Title: Sdc Syndecan in Drosophila melanogaster

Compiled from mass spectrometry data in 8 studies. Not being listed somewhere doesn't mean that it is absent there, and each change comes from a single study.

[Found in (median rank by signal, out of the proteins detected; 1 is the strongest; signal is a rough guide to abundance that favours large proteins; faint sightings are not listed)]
- flight muscle  rank 760 of 2200 (1 study)
- prepupa  rank 2000 of 6900 (1 study)
- larva  rank 1800 of 5100 (2 studies, 1700 to 2000)
- head  rank 3000 of 5800 (2 studies, 3000 to 3100)
- whole body  rank 2900 of 4900 (2 studies, 2000 to 3800)
- testis  rank 3700 of 5700 (1 study)

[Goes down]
- fat body of third instar Drosophila melanogaster larvae | POLγ exonuclease-deficient mtDNA mutator vs tamas wild-type control | 1.8× (n=4)
- whole third instar Drosophila melanogaster larvae | POLγ exonuclease-deficient mtDNA mutator vs tamas wild-type control | 1.8× (n=4)

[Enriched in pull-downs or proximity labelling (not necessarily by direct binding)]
- NeutrAvidin pull-downs of biotinylated proteins from fat body of Drosophila melanogaster larvae 0 h after wing imaginal disc ablation | Golgi Mgat2-TurboID vs cytosolic V5-TurboID labeling | 16× (n=3)
- NeutrAvidin pull-downs of biotinylated proteins from fat body of Drosophila melanogaster larvae 0 h after wing imaginal disc ablation | Golgi Mgat2-TurboID vs lacZ without TurboID | quantified only in Golgi Mgat2-TurboID (n=3)
- NeutrAvidin pull-downs of biotinylated proteins from fat body of non-ablated Drosophila melanogaster larvae, sampled at the 0 h time point | Golgi Mgat2-TurboID vs lacZ without TurboID | quantified only in Golgi Mgat2-TurboID (n=3)
- NeutrAvidin pull-downs of biotinylated proteins from fat body of non-ablated Drosophila melanogaster larvae, sampled at the 6 h time point | Golgi Mgat2-TurboID vs lacZ without TurboID | quantified only in Golgi Mgat2-TurboID (n=3)